Title: PA0758 – HDOD domain-containing protein, Pseudomonas aeruginosa [Q9I5H1]

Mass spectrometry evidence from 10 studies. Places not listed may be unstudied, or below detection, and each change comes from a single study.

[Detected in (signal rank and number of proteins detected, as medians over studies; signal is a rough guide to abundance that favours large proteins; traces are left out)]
- cultured cells: no. 940 of 3300 (7 studies, 430 to 1300)
- cultured cells (Pseudomonas aeruginosa with Pseudomonas phage phiKZ): no. 1000 of 3300 (1 study)
- intracellular in epithelial cells (Pseudomonas aeruginosa with Homo sapiens): no. 1100 of 4200 (1 study)
- cultured cells (Pseudomonas aeruginosa with Pseudomonas phage WCHPA-P1): no. 2000 of 3400 (1 study)

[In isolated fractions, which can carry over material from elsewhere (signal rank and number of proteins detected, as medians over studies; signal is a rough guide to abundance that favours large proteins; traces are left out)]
- cultured cells, soluble fraction: no. 340 of 2200 (1 study)

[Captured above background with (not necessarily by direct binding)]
- heme probe IW39 vs DMSO, cells grown in LB medium [probe-labelled, biotin-enriched proteins from Pseudomonas aeruginosa PAO1 cells]: 5.8× (n=4)
- heme probe IW39 vs DMSO, cells grown in minimal medium [probe-labelled, biotin-enriched proteins from Pseudomonas aeruginosa PAO1 cells]: 6.8× (n=4)
- heme probe IW02 vs DMSO [probe-labelled, biotin-enriched proteins from Pseudomonas aeruginosa PAO1 cells]: 2.1× (n=4)